## LALBA Alpha-lactalbumin, Bos taurus [P00711]

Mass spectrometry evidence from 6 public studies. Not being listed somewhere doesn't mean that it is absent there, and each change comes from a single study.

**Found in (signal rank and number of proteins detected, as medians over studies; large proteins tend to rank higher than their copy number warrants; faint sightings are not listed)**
* Brie cheese (microbial community with Bos taurus) | #3 of 1400 (1 study)
* cottage cheese (microbial community with Bos taurus) | #3 of 700 (1 study)
* yogurt (microbial community with Bos taurus) | #4 of 580 (1 study)
* sour cream (microbial community with Bos taurus) | #5 of 400 (1 study)
* milk (Bos mutus with Bos taurus) | #10 of 410 (1 study)
* milk | #14 of 400 (3 studies, 2 to 14)
* milk somatic cells | #460 of 1500 (1 study)

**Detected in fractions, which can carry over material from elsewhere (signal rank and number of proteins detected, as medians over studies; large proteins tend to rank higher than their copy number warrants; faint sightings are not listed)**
* infant formula, extracellular vesicles | #2 of 480 (1 study)
* milk, extracellular vesicles | #34 of 500 (2 studies, 3 to 66)